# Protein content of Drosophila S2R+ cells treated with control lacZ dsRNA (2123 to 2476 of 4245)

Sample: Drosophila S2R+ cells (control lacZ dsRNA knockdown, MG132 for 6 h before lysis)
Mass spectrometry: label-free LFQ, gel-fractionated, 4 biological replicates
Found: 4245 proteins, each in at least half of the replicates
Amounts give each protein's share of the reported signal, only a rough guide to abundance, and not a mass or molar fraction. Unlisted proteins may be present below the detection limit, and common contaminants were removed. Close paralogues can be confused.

Alpha-1,2-mannosyltransferase Alg9 (Alg9) [Q9VBV8]: 43 ppm; MOB kinase activator-like 3 (Mob3) [Q9VL13]: 43 ppm; Autophagy-related 7, isoform A (Atg7) [Q7JY94]: 43 ppm; Required for cell differentiation 1 ortholog, isoform C (Rcd-1) [M9PF85]: 43 ppm; CG5174, isoform H (CG5174) [Q7JRI6]: 43 ppm; Phosducin-like protein 3 (PhLP3) [Q9VGV8]: 43 ppm; Bb in a boxcar, isoform E (bbc) [A0A0B4KFL2]: 43 ppm; Pop2, isoform B (Pop2) [Q8I0I5]: 43 ppm; 3'-5' exonuclease Snipper (Snp) [Q95RQ4]: 43 ppm; Trafficking protein particle complex subunit (Trs23) [Q9VLI9]: 43 ppm; BM-40 (SPARC) [O97365]: 43 ppm; Protein Notchless (Nle) [Q9VPR4]: 43 ppm; Nucleoporin Nup37 (Nup37) [Q9VBU8]: 43 ppm; Retinoblastoma family protein (Rbf) [Q24472]: 43 ppm; non-specific serine/threonine protein kinase (GckIII) [Q9VEN3]: 43 ppm; Leucine-rich repeat protein soc-2 homolog (Sur-8) [Q9VEK6]: 42 ppm; Nucleolar complex protein 3 (Noc3) [Q9VI82]: 42 ppm; DNA repair protein complementing XP-A cells homolog (Xpac) [P28518]: 42 ppm; ALG1, chitobiosyldiphosphodolichol beta-mannosyltransferase (Alg1) [Q9VEE9]: 42 ppm.
WASH complex subunit homolog 5 (Strump) [Q9VUY8]: 42 ppm; LD22513p (Rcd1) [Q8T076]: 42 ppm; Histone-lysine N-methyltransferase trr (trr) [Q8IRW8]: 42 ppm; Eukaryotic translation initiation factor 2A (eIF2A) [Q9VNX8]: 42 ppm; LD17001p (rdog) [Q961D3]: 42 ppm; Inactive serine protease scarface (scaf) [Q7K5M0]: 42 ppm; Serine/threonine-protein kinase PAK mbt (mbt) [Q9VXE5]: 42 ppm; IST1 homolog (CG10103) [M9PEC1]: 42 ppm; Multifunctional methyltransferase subunit TRM112-like protein (Trmt112) [Q9VP65]: 42 ppm; N-alpha-acetyltransferase 35, NatC auxiliary subunit homolog (Naa35) [Q9W1A2]: 42 ppm; FHIP family protein CG3558 (CG3558) [Q9VQK0]: 41 ppm; Protein 1 of cleavage and polyadenylation factor 1, isoform E (Inr-a) [A0A0B4LFF9]: 41 ppm; IP16419p (Spn42Da) [Q7K8Y3]: 41 ppm; Mitochondrial import receptor subunit TOM40 homolog 1 (Tom40) [Q9U4L6]: 41 ppm; Tyrosine-protein kinase Src42A (Src42A) [Q9V9J3]: 41 ppm; LD27564p (Dmel\CG9986) [Q9VAU6]: 41 ppm; PRL-1 phosphatase (PRL-1) [O61722]: 41 ppm; Integrator complex subunit 2 (IntS2) [Q9VX31]: 41 ppm; Probable hydroxyacid-oxoacid transhydrogenase, mitochondrial (T3dh) [Q9W265]: 41 ppm.
PTB domain-containing adapter protein ced-6 (ced-6) [Q7JUY7]: 41 ppm; Kinesin-like protein Klp98A (Klp98A) [Q9VB25]: 41 ppm; N-alpha-acetyltransferase 40 (Naa40) [Q9VAI4]: 41 ppm; Serine/threonine-protein kinase tricornered (trc) [Q9NBK5]: 41 ppm; Inhibitor-2 (I-2) [Q9V3C7]: 41 ppm; glutaryl-CoA dehydrogenase (ETF) (152078_at) [Q9VMC6]: 41 ppm; Putative ATP synthase subunit f, mitochondrial (ATPsynF) [Q9W141]: 41 ppm; Nucleoporin Nup35 (Nup35) [Q9VWS2]: 41 ppm; Carbonic anhydrase 3, isoform A (CAH3) [Q9W3C8]: 41 ppm; Protein unzipped (uzip) [P10379]: 41 ppm; FI08349p (BcDNA:AT30027) [Q9VS03]: 41 ppm; BcDNA.GH11023 (Nulp1) [Q9Y109]: 41 ppm; Exocyst complex component 3 (Sec6) [Q9V8K2]: 41 ppm; LD38858p (Dmel\CG15445) [Q9VRF3]: 41 ppm; Dephospho-CoA kinase (Dpck) [Q9VI57]: 41 ppm; Tyrosine--tRNA ligase, mitochondrial (TyrRS-m) [Q9W107]: 41 ppm; DDB1- and CUL4-associated factor 7 (wap) [Q9VR53]: 40 ppm; Activity-regulated cytoskeleton associated protein 2 (Arc2) [Q7JV70]: 40 ppm; AMP-activated protein kinase alpha subunit, isoform A (AMPKalpha) [O18645]: 40 ppm.
Dual 3',5'-cyclic-AMP and -GMP phosphodiesterase 11 (Pde11) [Q9VJ79]: 40 ppm; Conserved oligomeric Golgi complex subunit 8 (Cog8) [Q9VKH0]: 40 ppm; Deoxynucleoside kinase (dnk) [Q9XZT6]: 40 ppm; SR protein kinase, isoform A (SRPK) [Q0E965]: 40 ppm; H/ACA ribonucleoprotein complex subunit 2 (NHP2) [Q9V3U2]: 40 ppm; Density-regulated protein homolog (DENR) [Q9VX98]: 40 ppm; LD23870p (RnpS1) [Q9VHC0]: 40 ppm; Augmin complex subunit dgt3 (dgt3) [Q9W2P0]: 40 ppm; 60S ribosome subunit biogenesis protein NIP7 homolog (CG7006) [Q9VC28]: 40 ppm; ER membrane protein complex subunit 8/9 homolog (EMC8-9) [Q9W1Y1]: 40 ppm; Myoblast city, isoform B (mbc) [A0A0B4K7Q6]: 40 ppm; Adaptor protein complex 1, sigma subunit, isoform B (AP-1sigma-RA) [B8A403]: 40 ppm; CG5989, isoform C (CG5989) [M9PF10]: 40 ppm; Uncharacterized protein, isoform E (CG42674) [M9PFQ9]: 40 ppm; Low molecular weight phosphotyrosine protein phosphatase 1 (primo-1) [P82890]: 40 ppm; Transmembrane 9 superfamily member (TM9SF2) [Q9VIK1]: 40 ppm; FI06805p (Rrp46) [Q9VGZ2]: 40 ppm; Chromosomal protein D1 (D1) [P22058]: 40 ppm; Glycogenin, isoform B (Glycogenin) [Q9W2J6]: 40 ppm.
Kinesin-like protein costa (cos) [O16844]: 39 ppm; Small ribosomal subunit protein mS29 (mRpS29) [Q9W253]: 39 ppm; Serine/threonine-protein phosphatase 2B catalytic subunit 3 (CanA-14F) [Q9VXF1]: 39 ppm; Arginine methyltransferase 3, isoform B (Art3) [Q8INE8]: 39 ppm; Serine-threonine kinase receptor-associated protein (wmd) [Q9W1N4]: 39 ppm; Protein-lysine N-methyltransferase CG9643 (CG9643) [Q9VQJ8]: 39 ppm; Ceramide transfer protein (cert) [Q9Y128]: 39 ppm; GH11824p (POLDIP2) [Q9VNC0]: 39 ppm; CG4853, isoform C (CG4853-RA) [A0A0B4LFJ8]: 39 ppm; LD47970p (anon-WO0172774.58) [Q9VTZ7]: 39 ppm; LD06737p1 (CG13886) [Q9W0M6]: 39 ppm; Ribokinase (Dredd) [O77425]: 39 ppm; Nucleolar complex protein 1 (Noc1) [Q9VTE6]: 39 ppm; Elongation factor G, mitochondrial (mEFG1) [Q9VM33]: 39 ppm; LD21102p (Ugt35A1) [Q9VGS9]: 39 ppm; ER lumen protein-retaining receptor (KdelR) [O76767]: 39 ppm; CG8498, isoform A (CG8498) [Q9VLS4]: 39 ppm; RE10908p (Dmel\CG8613) [Q5BIA9]: 39 ppm; Serine/threonine-protein kinase Wnk (Wnk) [M9PGC5]: 39 ppm.
Protein YIPF (CG3652) [Q9VQZ0]: 39 ppm; Protein N-terminal glutamine amidohydrolase (tun) [Q7K2Y9]: 39 ppm; Ras-like GTP-binding protein RhoL (RhoL) [Q24192]: 39 ppm; Glycerol kinase, isoform B (Gyk) [Q8IRJ9]: 39 ppm; Ubiquitin-conjugating enzyme E2 G2 (Ubc7) [Q9VXE8]: 39 ppm; Protein 60A (gbb) [P27091]: 39 ppm; S-adenosylmethionine decarboxylase proenzyme (SamDC) [P91931]: 39 ppm; Something that sticks like glue, isoform A (snama) [Q9XZ21]: 38 ppm; HDC05827 (Dmel\CG34228) [Q6IGN6]: 38 ppm; E3 ubiquitin-protein ligase Bre1 (Bre1) [Q9VRP9]: 38 ppm; CG8097, isoform A (CG8097) [Q9VXT0]: 38 ppm; non-specific serine/threonine protein kinase (Gcn2) [Q9V9X8]: 38 ppm; Caper, isoform A (Caper) [Q9VM49]: 38 ppm; Nucleolar GTP-binding protein 1 (Non1) [Q9V411]: 38 ppm; Engulfment ABC transporter in the ovary, isoform B (CG31731) [Q0E8Q7]: 38 ppm; Mesencephalic astrocyte-derived neurotrophic factor homolog (Manf) [Q9XZ63]: 38 ppm; RNA helicase (Gem3) [Q9V3C4]: 38 ppm; RH72336p (Vps2) [Q9VBI3]: 38 ppm; KIF-binding protein (CG14043) [Q9VMX1]: 38 ppm.
Apoptotic signal-regulating kinase 1, isoform C (Pk92B) [Q9VDS9]: 38 ppm; DNA polymerase alpha subunit B (PolA2) [Q9VB62]: 38 ppm; Probable small nuclear ribonucleoprotein G (SNRPG) [Q9VXE0]: 38 ppm; Augmin complex subunit dgt2 (dgt2) [Q9VKD6]: 38 ppm; DNA-directed RNA polymerases I, II, and III subunit RPABC1 (Polr2E) [Q7JZF5]: 38 ppm; MICOS complex subunit Mic60 (Mitofilin) [P91928]: 38 ppm; LD29542p (Rbsn-5) [Q9VLS5]: 38 ppm; Uncharacterized protein, isoform D (CG17078-RA) [M9PAY6]: 38 ppm; Protein penguin (peng) [O61345]: 38 ppm; Mediator of RNA polymerase II transcription subunit 18 (MED18) [Q9XZT1]: 37 ppm; Queuine tRNA-ribosyltransferase catalytic subunit (Tgt) [Q9VPY8]: 37 ppm; DNA replication complex GINS protein PSF3 (Psf3) [Q9W2V7]: 37 ppm; Lethal (2) k14710, isoform B (l(2)k14710) [A0A0B4K7H0]: 37 ppm; GEO09647p1 (BcDNA:RH17411) [Q7JRC0]: 37 ppm; tRNA selenocysteine-associated protein 1 (Secp43) [Q8SXG7]: 37 ppm; Integrator complex subunit 4 (IntS4) [Q9W3E1]: 37 ppm; LD28220p (CG14261) [Q8IMP2]: 37 ppm; CG6000, isoform C (CG6000) [Q9VCD9]: 37 ppm; CG9175, isoform A (CG9175-RA) [Q9VMH4]: 37 ppm.
CG5611, isoform A (CG5611) [Q9VB17]: 37 ppm; Eukaryotic initiation factor 1A, isoform A (eIF-1A) [Q9VEA1]: 37 ppm; GATOR complex protein Iml1 (Iml1) [Q9W0E3]: 37 ppm; CG6330, isoform A (CG6330-RB) [Q9VBA0]: 37 ppm; Structural maintenance of chromosomes 5, isoform G (Smc5) [M9PGC9]: 37 ppm; Uncharacterized protein, isoform D (CG15118) [A1ZBH1]: 37 ppm; Mediator of RNA polymerase II transcription subunit 13 (skd) [Q7KTX8]: 37 ppm; GH17516p (Dmel\CG8768) [Q8T0N5]: 37 ppm; Ditrans,polycis-polyprenyl diphosphate synthase ((2E,6E)-farnesyl diphosphate specific) (CG10778) [Q9W3M6]: 37 ppm; Nonsense-mediated mRNA decay factor SMG8 (CG6729) [Q9VKQ6]: 37 ppm; CG5793, isoform B (CG5793) [Q9VDE2]: 37 ppm; Mushroom-body expressed, isoform G (mub) [A4V2A4]: 37 ppm; Glia maturation factor (GMF) [Q9VJL6]: 37 ppm; Histone RNA hairpin-binding protein (Slbp) [Q9VAN6]: 37 ppm; Selenoprotein F (Sep15) [Q9VVJ7]: 36 ppm; RING-type E3 ubiquitin transferase (Dmel\CG11414) [Q9W149]: 36 ppm; PH and SEC7 domain-containing protein (Efa6) [E1JIT7]: 36 ppm; Oxpecker (Oxp) [A1ZAW9]: 36 ppm; ARF GTPase-activating protein Git (Git) [Q95RG8]: 36 ppm.
WD repeat-containing protein 37 (Wdr37) [Q9VE73]: 36 ppm; CAAX prenyl protease 2 (Sras) [Q9U1H8]: 36 ppm; Uridine kinase (l(2)k01209) [A1ZAS3]: 36 ppm; RRM domain-containing protein (Dmel\CG6937) [Q9VCY1]: 36 ppm; DnaJ homolog l(2)tid, mitochondrial (l(2)tid) [Q27237]: 36 ppm; Ssu72 CTD phosphatase, isoform B (Ssu72) [M9PHZ3]: 36 ppm; LD34157p (Dmel\CG10184) [Q9VCK6]: 36 ppm; Chloride channel protein (ClC-b) [Q7JZ25]: 36 ppm; TBC1 domain family member 23 (TBC1D23) [Q9VPW9]: 36 ppm; Protein stoned-B (stnB) [Q24212]: 36 ppm; DREAM (Strica) [Q7KHK9]: 36 ppm; Peptidyl-prolyl cis-trans isomerase (CG17266) [Q4V5H1]: 36 ppm; GH22994p (CT28495) [Q9VG23]: 36 ppm; CG8963, isoform E (CG8963) [A0A0B4K891]: 35 ppm; CG1737, isoform A (CG1737-RA) [Q9VZ00]: 35 ppm; Smr domain-containing protein (Dmel\CG7139) [Q9XZ11]: 35 ppm; RH42110p (Dmel\CG11123) [Q7JX95]: 35 ppm; RE07960p (Dmel\CG32147) [Q8SZB7]: 35 ppm; Glutathione S-transferase D5 (GstD5) [Q9VG95]: 35 ppm.
Large ribosomal subunit protein eL37A (RpL37-1) [Q9VXX8]: 35 ppm; Homer (homer) [O96607]: 35 ppm; Activated Cdc42 kinase Ack (Ack) [Q9VZI2]: 35 ppm; Transcription initiation factor IIB (TfIIB) [P29052]: 35 ppm; CG3735, isoform A (CG3735) [Q9W1G1]: 35 ppm; cGMP-dependent protein kinase, isozyme 2 forms cD4/T1/T3A/T3B (for) [Q03043]: 35 ppm; FI20216p1 (i207) [Q9W550]: 35 ppm; Nedd8-activating enzyme E1 catalytic subunit (Uba3) [Q9V6U8]: 35 ppm; Nuclear cap-binding protein subunit 2 (Cbp20) [Q9V3L6]: 35 ppm; Mitogen-activated protein kinase p38a (p38a) [O62618]: 35 ppm; LMBR1 domain-containing protein 2 homolog (CG8135) [Q8MRQ4]: 35 ppm; Conserved oligomeric Golgi complex subunit 4 (Cog4) [Q95TN4]: 35 ppm; Probable cytochrome P450 6a17 (Cyp6a17) [Q9V770]: 35 ppm; Probable Golgi SNAP receptor complex member 2 (Membrin) [Q9VRL2]: 35 ppm; Rrp4, isoform A (Rrp4) [Q9W1M9]: 35 ppm; Uncharacterized protein, isoform F (CG43783) [M9PEU6]: 35 ppm; Karl, isoform A (Karl) [Q9VYU5]: 35 ppm; Nondiscriminating glutamyl-tRNA synthetase EARS2, mitochondrial (GluRS-m) [Q9VV59]: 35 ppm; protein-serine/threonine phosphatase (Cg17746) [Q9VZS1]: 34 ppm.
N(6)-adenosine-methyltransferase MT-A70-like protein (Mettl3) [Q9VCE6]: 34 ppm; Iron-sulfur cluster transfer protein Nubpl (Nubpl) [Q9V9M8]: 34 ppm; Vacuolar protein sorting-associated protein 54 (scat) [Q9VLC0]: 34 ppm; RE67859p (Dmel\CG14450) [Q9VNR9]: 34 ppm; REST corepressor (CoRest) [Q59E36]: 34 ppm; LD23155p (Rbpn-5) [Q9W2M0]: 34 ppm; FI03455p (CG2396) [A1Z7K2]: 34 ppm; CG8677, isoform B (CG8677) [Q9VID9]: 34 ppm; CG5484, isoform B (CG5484-RB) [Q8IMR3]: 34 ppm; Large ribosomal subunit protein eL43 (RpL37A) [Q9VMU4]: 34 ppm; Chromodomain-helicase-DNA-binding protein 1 (Chd1) [Q7KU24]: 34 ppm; BcDNA.GH03377 (Dmel\CG17712) [Q9Y153]: 34 ppm; Alpha-mannosidase (LM408) [Q9VKV1]: 34 ppm; Ras-related protein Rab-30 (Rab30) [Q9VM50]: 34 ppm; CG2915, isoform A (CG2915-RB) [Q0E9F9]: 34 ppm; Small ribosomal subunit protein bS6m (mRpS6) [Q9VZD5]: 34 ppm; IP06402p (Dmel\CG10581) [Q9VP84]: 34 ppm; ATP-dependent RNA helicase (cg5800) [Q9VX34]: 34 ppm; BCAS2 ortholog (BCAS2) [Q9VAY6]: 34 ppm.
Protein FMC1 homolog (CG34117) [Q0KI97]: 34 ppm; E3 ubiquitin-protein ligase mind-bomb (mib1) [Q9VUX2]: 34 ppm; Major facilitator superfamily transporter 17, isoform F (MFS17) [Q494G7]: 34 ppm; Complex III assembly factor LYRM7 (CG34150) [Q0KI15]: 34 ppm; RutC family protein UK114 (UK114) [Q9V3W0]: 34 ppm; CG2972, isoform A (CG2972) [Q9W2Y4]: 34 ppm; Alsin homolog (Als2) [Q9VNZ8]: 34 ppm; DNA-directed RNA polymerases I, II, and III subunit RPABC3 (Polr2H) [Q9VNZ3]: 34 ppm; serine C-palmitoyltransferase (lace) [Q9V3F2]: 34 ppm; Protein nutcracker (ntc) [Q8SX86]: 34 ppm; Xaa-Pro aminopeptidase ApepP (ApepP) [Q9VJG0]: 33 ppm; Endoribonuclease Dcr-1 (Dcr-1) [Q9VCU9]: 33 ppm; Dihydroorotate dehydrogenase (quinone), mitochondrial (Dhod) [P32748]: 33 ppm; Bifocal, isoform D (bif) [M9PGW8]: 33 ppm; Syntaxin-18 (Syx18) [Q9VC58]: 33 ppm; DnaJ homolog subfamily C member 17 (Dmel\CG17187) [Q9VGR0]: 33 ppm; CG9319, isoform A (CG9319-RA) [Q9VIK0]: 33 ppm; Metallophosphoesterase 1 homolog (PGAP5) [Q9VLR9]: 33 ppm; Serine/threonine-protein kinase ATM (tefu) [Q5EAK6]: 33 ppm.
Adaptor protein complex 2, sigma subunit (AP-2sigma) [Q9VDC3]: 33 ppm; Mevalonate kinase (Mvk) [Q7K2V9]: 33 ppm; Carnosine N-methyltransferase unmet (unmet) [Q9I7X6]: 33 ppm; Probable DNA replication complex GINS protein PSF2 (Psf2) [Q9VQY9]: 33 ppm; non-specific serine/threonine protein kinase (gish) [Q8IHB0]: 33 ppm; Opossum, isoform A (opm) [Q9VXY9]: 33 ppm; CD2 antigen cytoplasmic tail-binding protein 2 homolog (holn1) [Q9VKV5]: 33 ppm; Sorting nexin-3 (Snx3) [Q9VG51]: 33 ppm; Solute carrier family 66 member 3 (Dmel\CG1265) [Q9VZF3]: 33 ppm; AT13539p (BcDNA:AT13539) [Q9VPP7]: 33 ppm; FI12406p (l(2)05287) [Q9VIG1]: 33 ppm; Bromodomain containing 7/9 (Brd7-9) [Q9VLX2]: 33 ppm; Serine/threonine-protein kinase Doa (Doa) [P49762]: 33 ppm; Myosin binding subunit, isoform N (Mbs) [M9NDS8]: 33 ppm; RILP-like protein homolog (Rilpl) [O76878]: 33 ppm; FI21262p1 (snz) [Q9W3N0]: 33 ppm; Pyrroline-5-carboxylate reductase (P5cr) [Q9V3F8]: 33 ppm; Probable proline--tRNA ligase, mitochondrial (ProRS-m) [Q9VZY9]: 33 ppm; phosphatidylinositol-3,5-bisphosphate 3-phosphatase (Mtmr6) [Q7KK51]: 33 ppm.
Surfeit locus protein 4 homolog (Surf4) [O18405]: 33 ppm; CG5828, isoform A (CG5828) [Q9VMU2]: 33 ppm; Ribosome assembly factor mrt4 (RpLP0-like) [Q7K1Q7]: 33 ppm; Fork head transcription factor long isoform (fd68A) [Q0E8F8]: 32 ppm; Trafficking protein particle complex subunit 5 (Trs31) [Q7K2Q8]: 32 ppm; Abelson interacting protein, isoform C (Abi) [A0A0B4KH51]: 32 ppm; EG:86E4.5 protein (Ocrl) [O46094]: 32 ppm; Uncharacterized protein, isoform C (CG42788) [A0A0B4JDC8]: 32 ppm; Kinesin-like protein at 31E, isoform E (Klp31E) [E1JHE1]: 32 ppm; CG2247, isoform D (CG2247) [M9NF18]: 32 ppm; Hat-trick, isoform D (htk) [Q9VWP5]: 32 ppm; MTOR-associated protein MEAK7 (Dmel\CG5149) [Q9VM22]: 32 ppm; Tetratricopeptide repeat protein 1 (Ttc1) [Q9VEV3]: 32 ppm; LD42868p (Dmel\CG4041) [Q9W4F8]: 32 ppm; Syntaxin 8 (Syx8) [Q9VV76]: 32 ppm; Ethanolamine kinase (eas) [P54352]: 32 ppm; GH19585p (BcDNA:GH19585) [Q7JWR4]: 32 ppm; Anion exchange protein (CG8177) [Q8IQD6]: 32 ppm; GH16429p (RagC-D) [Q7K519]: 32 ppm.
GH27834p (Dmel\CG12159) [Q8MSH0]: 32 ppm; Probable peptidyl-tRNA hydrolase 2 (CG1307) [O97067]: 32 ppm; Protein transport protein Sec61 subunit beta (Sec61beta) [Q7JZN0]: 32 ppm; U2 snRNP-associated SURP motif-containing protein (cg9346) [Q9W2N6]: 32 ppm; Peptidylglycine alpha-hydroxylating monooxygenase (Phm) [O01404]: 32 ppm; CG7433, isoform A (CG7433) [Q9VW68]: 32 ppm; Conserved oligomeric Golgi complex subunit 1 (Cog1) [Q9VGC3]: 32 ppm; Solute carrier family 12 member 8 (EG:8D8.3) [M9PDG9]: 32 ppm; Suppressor of variegation 2-10, isoform H (Su(var)2-10) [A1Z7P7]: 32 ppm; Uncharacterized protein, isoform B (CG10550) [Q9VBS7]: 32 ppm; Citrate transport protein (sea) [Q7KSQ0]: 32 ppm; Par-1, isoform P (par-1) [E1JGN0]: 32 ppm; Chloride channel protein (ClC-c) [Q9VUY1]: 31 ppm; 3-oxoacyl-[acyl-carrier-protein] synthase (CG12170) [Q9VNF5]: 31 ppm; Ethanol sensitive with low memory, isoform A (elm) [Q9VNF9]: 31 ppm; Pre-mRNA-processing factor 17 (CDC40) [Q9VD52]: 31 ppm; Uncharacterized protein, isoform B (CG17493) [M9PGG8]: 31 ppm; Lethal (2) k14505, isoform A (l(2)k14505) [Q9VID7]: 31 ppm; CG8549, isoform A (CG8549) [Q9VRY5]: 31 ppm.
Nucleolar protein 14 homolog (l(3)07882) [Q9VEJ2]: 31 ppm; Probable serine hydrolase (kraken) [O18391]: 31 ppm; Ubiquitin carboxyl-terminal hydrolase 16/45 (Usp16-45) [Q9W4C3]: 31 ppm; Nucleoporin seh1 (Nup44A) [Q7K2X8]: 31 ppm; Serine/threonine-protein kinase RIO3 (Dmel\CG3008) [Q9VR42]: 31 ppm; Serine/threonine-protein kinase pelle (pll) [Q05652]: 31 ppm; Integrator complex subunit 15 (IntS15) [Q9VPF9]: 31 ppm; DNA topoisomerase 3-beta (Top3beta) [O96651]: 31 ppm; CG7971, isoform A (CG7971) [Q7YZ99]: 31 ppm; Lipid scramblase CLPTM1L (Dmel\CG4332) [Q9VYG3]: 31 ppm; GH17980p (Dmel\CG3397) [Q9VGF1]: 31 ppm; Poly [ADP-ribose] polymerase (Parp) [P35875]: 31 ppm; G2/mitotic-specific cyclin-A (CycA) [P14785]: 31 ppm; DNA primase large subunit (Prim2) [Q9VPH2]: 31 ppm; Putative ATP-dependent RNA helicase BoYb (BoYb) [Q9VNP5]: 31 ppm; Caspase drICE (Drice) [O01382]: 31 ppm; CG9784, isoform A (CG9784) [Q9VXE7]: 31 ppm; Adapter molecule Crk (Crk) [Q9XYM0]: 31 ppm; Pericentrin-like protein, isoform J (cp309) [M9PFP0]: 31 ppm.
CG16985 protein (CG16985) [Q9VZZ6]: 31 ppm; CG5537, isoform A (kri) [Q9VRQ1]: 31 ppm; Serine--tRNA synthetase-like protein Slimp (Slimp) [Q95T19]: 31 ppm; Alpha-tubulin N-acetyltransferase 1 (Atat) [Q9VSY4]: 31 ppm; CG9596, isoform B (CG9596) [Q8MS69]: 31 ppm; E3 ubiquitin-protein ligase Su(dx) (Su(dx)) [Q9Y0H4]: 31 ppm; Gamma-tubulin complex component 3 (Grip91) [Q9XYP8]: 31 ppm; Protein tyrosine phosphatase 4E, isoform B (Ptp4E) [Q8IRS0]: 31 ppm; Large subunit GTPase 1 homolog (Ns3) [Q9W590]: 30 ppm; GH28580p (RtGEF) [C3KGL5]: 30 ppm; Cnot 4 homologue, isoform L (Cnot4) [M9PCL9]: 30 ppm; LP12374p (SREBP) [Q9VW37]: 30 ppm; Hyrax (hyx) [Q9VHI1]: 30 ppm; Non-specific lethal 1, isoform F (nsl1) [Q0KI68]: 30 ppm; Probable beta-hexosaminidase fdl (fdl) [Q8WSF3]: 30 ppm; Glutathione S transferase T3, isoform A (GstT3) [Q9VRA4]: 30 ppm; Palmitoyltransferase (CG1407) [A0A0B4LF00]: 30 ppm; FI05230p (FBXL8) [Q9VAZ0]: 30 ppm; Lamin-B receptor (LBR) [Q8MLV1]: 30 ppm.
Calcium load-activated calcium channel (anon-37B-2) [Q9VJ11]: 30 ppm; FI01414p (Mtr3) [Q9VW53]: 30 ppm; CG4266, isoform A (CG4266) [Q9W2K4]: 30 ppm; Fanconi anemia group I protein homolog (Fanci) [A1Z7L1]: 30 ppm; Java no jive (jnj) [Q9VCB8]: 30 ppm; Endoplasmic reticulum lectin 1 (Dmel\CG6766) [Q9VKC7]: 30 ppm; Protein kintoun (Nop17l) [Q0E9G3]: 30 ppm; NADH dehydrogenase (Ubiquinone) 24 kDa subunit, isoform A (ND-24) [Q9VX36]: 30 ppm; Protein rogdi (rogdi) [Q9VVE2]: 30 ppm; Delta-aminolevulinic acid dehydratase (Pbgs) [Q9VTV9]: 30 ppm; Wolframin (wfs1) [Q8IMZ9]: 30 ppm; Acid phosphatase 1, isoform A (Acph-1) [Q9VAD0]: 30 ppm; Factor interacting with poly(A) polymerase 1 (Fip1) [Q9VN31]: 30 ppm; Transcription initiation factor IIE subunit beta (TfIIEbeta) [O96881]: 30 ppm; Transcription initiation factor TFIID subunit 2 (Taf2) [Q24325]: 30 ppm; Huntingtin interacting protein 1 (Hip1) [Q8MQJ8]: 30 ppm; Probable peptidoglycan muropeptide transporter SLC46 (SLC46) [A1Z7R6]: 30 ppm; UPF0587 protein CG4646 (CG4646) [A1Z9A2]: 30 ppm; Carnitine O-Acetyl-Transferase, isoform E (CRAT) [A0A126GUQ4]: 30 ppm.
EG:8D8.4 protein (fs(1)N) [O46307]: 30 ppm; Golgin-84 (Golgin84) [Q8SZ63]: 29 ppm; Probable histone-arginine methyltransferase CARMER (Art4) [Q9VH48]: 29 ppm; CG1275, isoform D (CG1275) [Q7KV99]: 29 ppm; AB hydrolase-1 domain-containing protein (CG15879) [Q9W048]: 29 ppm; CG7956, isoform G (CG7956-RA) [Q59DV6]: 29 ppm; TAR DNA-binding protein-43 homolog, isoform A (TBPH) [Q9W1I0]: 29 ppm; LD35592p (Dmel\CG5439) [Q9VK31]: 29 ppm; CWF19-like protein 1 homolog (CG7741) [A1Z8J0]: 29 ppm; HEAT repeat-containing protein 6 (Dmel\CG16989) [Q9W5D3]: 29 ppm; Sulfatase-modifying factor enzyme-like domain-containing protein (Dmel\CG7049) [Q9W0U6]: 29 ppm; Phosphatidylinositol 5-phosphate 4-kinase, isoform A (PIP4K) [Q8SXX1]: 29 ppm.